# Equus caballus SEPTIN8, Septin-8

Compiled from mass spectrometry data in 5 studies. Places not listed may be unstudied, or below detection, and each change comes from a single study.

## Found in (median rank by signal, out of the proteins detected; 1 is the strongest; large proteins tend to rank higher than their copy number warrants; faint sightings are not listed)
* right atrium  no. 810 of 3000 (1 study)
* left ventricle  no. 870 of 2700 (1 study)
* left atrium  no. 890 of 2800 (2 studies, 880 to 910)
* superficial digital flexor tendon  no. 1200 of 4600 (1 study)
* common digital extensor tendon  no. 1100 of 3800 (1 study)
* deep digital flexor tendon  no. 1300 of 3900 (1 study)
* articular cartilage  no. 1200 of 3000 (1 study)
* myofibroblasts  no. 1500 of 3200 (1 study)